Title: Caenorhabditis elegans Cation efflux protein cytoplasmic domain-containing protein (CELE_ZK185.5) [Q3V5H6]

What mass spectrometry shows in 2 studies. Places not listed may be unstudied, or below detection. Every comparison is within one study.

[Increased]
adult day 12 vs adult day 2, both control RNAi — whole adult Caenorhabditis elegans worms fed E. coli HT115 — 1.6-fold (n=5)

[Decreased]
ncl-1 RNAi vs control RNAi at adult day 2 — whole adult Caenorhabditis elegans worms fed E. coli HT115 — 1.6-fold (n=5)

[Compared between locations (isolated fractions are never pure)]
gonad vs intestine — Caenorhabditis elegans — quantified only in intestine (n=3)